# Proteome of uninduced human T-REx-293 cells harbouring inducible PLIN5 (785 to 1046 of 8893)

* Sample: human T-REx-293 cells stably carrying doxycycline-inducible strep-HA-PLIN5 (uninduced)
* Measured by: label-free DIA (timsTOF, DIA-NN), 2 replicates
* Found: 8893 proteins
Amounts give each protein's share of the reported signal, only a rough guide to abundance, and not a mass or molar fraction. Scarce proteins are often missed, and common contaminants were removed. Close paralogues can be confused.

PFDN1: 270 ppm; RBBP7: 270 ppm; TPD52L2: 260 ppm; CKAP4: 260 ppm; IPO7: 260 ppm; SMC3: 260 ppm; TMED9: 260 ppm; ARL3: 260 ppm; HAT1: 260 ppm; RTN4: 260 ppm; UBAP2L: 260 ppm; RAB35: 260 ppm; AASDHPPT: 260 ppm; UBE2M: 260 ppm; UTRN: 260 ppm; TMX1: 260 ppm; TPR: 260 ppm; CCAR2: 260 ppm; LMAN2: 260 ppm; DBNL: 260 ppm.
GLOD4: 260 ppm; GNAS: 260 ppm; ACTL6A: 260 ppm; MIA3: 260 ppm; RRP1: 260 ppm; SLC25A11: 260 ppm; TMED2: 260 ppm; EIF3M: 260 ppm; RAC1: 260 ppm; MCM6: 250 ppm; PDS5A: 250 ppm; ATAD3A: 250 ppm; BYSL: 250 ppm; RPF2: 250 ppm; ARCN1: 250 ppm; IDH3B: 250 ppm; BLVRA: 250 ppm; CCDC86: 250 ppm; VPS35: 250 ppm; TBCA: 250 ppm.
EPB41L2: 250 ppm; TRIP13: 250 ppm; DKC1: 250 ppm; MAT2B: 250 ppm; NARS1: 250 ppm; ARL1: 250 ppm; RAB8A: 250 ppm; TRRAP: 250 ppm; CDC5L: 250 ppm; USP5: 250 ppm; PPIL1: 250 ppm; PPP5C: 250 ppm; MTHFD1L: 250 ppm; ESPL1: 250 ppm; SEPTIN2: 250 ppm; KCTD12: 250 ppm; VRK1: 250 ppm; NOC3L: 250 ppm; CDC42: 250 ppm; FKBP10: 250 ppm.
RPA1: 250 ppm; VPS26A: 250 ppm; AKR1B1: 250 ppm; RDX: 250 ppm; SNW1: 250 ppm; PTMS: 250 ppm; SLC25A1: 250 ppm; GNAI3: 250 ppm; UBE2I: 250 ppm; HMGCS1: 250 ppm; H1-3: 240 ppm; SMARCA5: 240 ppm; ABCE1: 240 ppm; GOT1: 240 ppm; MCM4: 240 ppm; ATP6V1A: 240 ppm; NUP205: 240 ppm; SLIRP: 240 ppm; ACO2: 240 ppm; ALDH9A1: 240 ppm.
NDUFA8: 240 ppm; TMEM38B: 240 ppm; CFAP45: 240 ppm; CHCHD3: 240 ppm; RTN3: 240 ppm; DCTPP1: 240 ppm; TBL3: 240 ppm; CPSF6: 240 ppm; EIF2S3/EIF2S3B: 240 ppm; ALG6: 240 ppm; PDHB: 240 ppm; PTPN11: 240 ppm; DHX30: 240 ppm; DDX23: 240 ppm; ANP32E: 240 ppm; SLC25A13: 240 ppm; DDX56: 240 ppm; NIFK: 240 ppm; RAB14: 240 ppm; EIF5: 240 ppm.
RER1: 240 ppm; RAB18: 230 ppm; ME1: 230 ppm; GGCT: 230 ppm; HADH: 230 ppm; EDF1: 230 ppm; SRRT: 230 ppm; U2SURP: 230 ppm; YARS2: 230 ppm; MRPL13: 230 ppm; H2AZ1/H2AZ2: 230 ppm; FDFT1: 230 ppm; PGLS: 230 ppm; USP39: 230 ppm; MTA2: 230 ppm; NDUFS2: 230 ppm; AIMP2: 230 ppm; PRPF19: 230 ppm; JPT2: 230 ppm; RFC3: 230 ppm.
TUBA4A: 230 ppm; NDRG1: 230 ppm; UHRF1: 230 ppm; SRSF4: 230 ppm; SCAMP3: 230 ppm; AKR7A2: 230 ppm; ATP5IF1: 230 ppm; PABPN1: 230 ppm; SRP19: 230 ppm; SPTBN1: 230 ppm; VAT1: 230 ppm; ELOB: 230 ppm; EIF4G2: 230 ppm; ARGLU1: 230 ppm; CBX5: 230 ppm; FAM162A: 230 ppm; PPT1: 230 ppm; DBN1: 230 ppm; FH: 230 ppm; PPP2R5C: 230 ppm.
ARF4: 220 ppm; RRP12: 220 ppm; RAB2A: 220 ppm; GRB2: 220 ppm; PRKAA1: 220 ppm; HMGB3: 220 ppm; DDX47: 220 ppm; ACAT2: 220 ppm; PSMB6: 220 ppm; TMEM43: 220 ppm; HEATR1: 220 ppm; APMAP: 220 ppm; TMEM97: 220 ppm; FKBP8: 220 ppm; UQCRB: 220 ppm; CTNNBL1: 220 ppm; DNAJC8: 220 ppm; TNPO1: 220 ppm; TSPAN3: 220 ppm; PPAT: 220 ppm.
NDUFAF4: 220 ppm; SMC1A: 220 ppm; RCN1: 220 ppm; PSMC6: 220 ppm; POLDIP2: 220 ppm; TMEM109: 220 ppm; WBP11: 220 ppm; LSM8: 220 ppm; ESYT1: 220 ppm; SACM1L: 220 ppm; ENSA: 220 ppm; MDN1: 220 ppm; SRSF11: 220 ppm; TACO1: 220 ppm; COASY: 220 ppm; ISYNA1: 220 ppm; DDX46: 220 ppm; ALDH7A1: 220 ppm; HDAC2: 220 ppm; SF1: 220 ppm.
TPM1: 220 ppm; ATP6V1G1: 220 ppm; RNH1: 220 ppm; TLN1: 220 ppm; PGRMC2: 220 ppm; ALDH2: 220 ppm; LETM1: 220 ppm; COPS3: 220 ppm; COPB1: 210 ppm; SF3B6: 210 ppm; PSMD7: 210 ppm; RRP1B: 210 ppm; PFDN6: 210 ppm; JUND: 210 ppm; NAA10: 210 ppm; ACTR3: 210 ppm; IGF2BP3: 210 ppm; LARP1: 210 ppm; BAZ1B: 210 ppm; TFG: 210 ppm.
AARS1: 210 ppm; LYAR: 210 ppm; ENAH: 210 ppm; EPHX1: 210 ppm; HYOU1: 210 ppm; DNMT1: 210 ppm; PTRH2: 210 ppm; CNP: 210 ppm; CTSD: 210 ppm; RAB1A: 210 ppm; VAPA: 210 ppm; ISOC1: 210 ppm; HP1BP3: 210 ppm; PSMD4: 210 ppm; PPM1G: 210 ppm; MRPS7: 210 ppm; PCNP: 210 ppm; LONP1: 210 ppm; PSMB7: 210 ppm; CHORDC1: 210 ppm.
ERO1A: 210 ppm; IDH1: 210 ppm; DSTN: 210 ppm; POLR2E: 210 ppm; BRI3BP: 210 ppm; SIPA1L1: 210 ppm; MLEC: 210 ppm; NAT10: 210 ppm; HDGF: 210 ppm; CCDC47: 210 ppm; PDCD6: 210 ppm; TP53: 210 ppm; STX8: 210 ppm; LGALS3BP: 210 ppm; TYMS: 210 ppm; COPS4: 210 ppm; UBE2K: 200 ppm; GNL3: 200 ppm; EXOSC6: 200 ppm; WDR18: 200 ppm.
PMPCA: 200 ppm; TXNDC12: 200 ppm; EXOSC4: 200 ppm; INTS6: 200 ppm; TRIR: 200 ppm; SRPK1: 200 ppm; MAP7: 200 ppm; DR1: 200 ppm; KRR1: 200 ppm; CLNS1A: 200 ppm; SEPHS1: 200 ppm; GTF2I: 200 ppm; POLDIP3: 200 ppm; SARS2: 200 ppm; CFL2: 200 ppm; CALM1/CALM2/CALM3: 200 ppm; PPIH: 200 ppm; VAPB: 200 ppm; PNO1: 200 ppm; TMX2: 200 ppm.
SERPINB6: 200 ppm; DSG2: 200 ppm.